**Alpk2, Alpha-protein kinase 2, Mus musculus**

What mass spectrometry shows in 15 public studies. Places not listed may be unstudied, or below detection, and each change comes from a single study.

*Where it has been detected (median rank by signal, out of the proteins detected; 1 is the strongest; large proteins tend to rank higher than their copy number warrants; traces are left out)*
• cortical GFP-negative cells [#810 of 4700 (1 study)]
• heart left ventricle [#2100 of 5000 (3 studies, 2000 to 2600)]
• NIH-3T3 cells [#2600 of 5700 (1 study)]
• diaphragm [#2900 of 6100 (1 study)]
• skeletal muscle [#2200 of 3200 (1 study)]
• left ventricle [#2900 of 5100 (2 studies, 2400 to 3400)]
• right ventricle [#3000 of 5000 (2 studies, 2800 to 3200)]
• left atrium [#3200 of 5500 (1 study)]
• right atrium [#3300 of 5500 (1 study)]

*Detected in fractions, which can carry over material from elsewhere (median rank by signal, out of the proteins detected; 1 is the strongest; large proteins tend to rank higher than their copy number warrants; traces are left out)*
• heart left ventricle, soluble fraction [#1300 of 5500 (1 study)]

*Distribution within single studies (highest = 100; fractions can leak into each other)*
• left ventricle 100, right ventricle 67, left atrium 52, right atrium 48

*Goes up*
• activin A vs control, in in vitro differentiated Th17 cells from mouse: 1.4x (n=6)

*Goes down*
• heterozygous Chchd10 mutant knock-in vs wild type, in heart tissue of mice: 1.5x (n=4)
• IL-4 and IL-33 vs untreated, in cultured primary mouse mast cells: 2x (n=4)
• IgE, IL-4 and IL-33 vs untreated, in cultured primary mouse mast cells: 1.7x (n=4)
• IRE1 knockout vs wild type, in murine T cells: 1.5x (n=3)

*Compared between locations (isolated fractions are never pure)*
• GFP-positive interneurons vs GFP-negative cells, both sham, in Mus musculus: 1.8x higher (n=6)
• left atrium vs left ventricle, in heart tissue of mice: 1.9x lower (n=3)

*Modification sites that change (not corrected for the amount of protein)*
• S1583 phosphorylation (Q91ZB0): compound 258 (2 h) vs vehicle (2 h), in muscle bundles of mice: 3.2x lower (n=5)